# Uncharacterized protein (RASA2) in Gallus gallus

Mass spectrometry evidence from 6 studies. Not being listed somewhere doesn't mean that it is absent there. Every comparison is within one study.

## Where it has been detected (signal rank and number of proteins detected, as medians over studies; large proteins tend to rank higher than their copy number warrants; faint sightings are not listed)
DT40 cells: no. 2000 of 5100 (2 studies, 1800 to 2200)
midbrain: no. 2600 of 5800 (1 study)
bursa of Fabricius (Gallus gallus with Reticuloendotheliosis virus): no. 3300 of 5600 (1 study)
chondrogenic micromass culture: no. 4100 of 5900 (1 study)

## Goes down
day 6 vs day 1 of chondrogenic culture, in chondrogenic micromass cultures from chicken embryonic limb bud chondroprogenitor cells: 1.8x (n=3)

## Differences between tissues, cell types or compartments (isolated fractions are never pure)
migrasomes (collagen) vs cell body, in Gallus gallus embryo cells: 1.4x higher (n=3)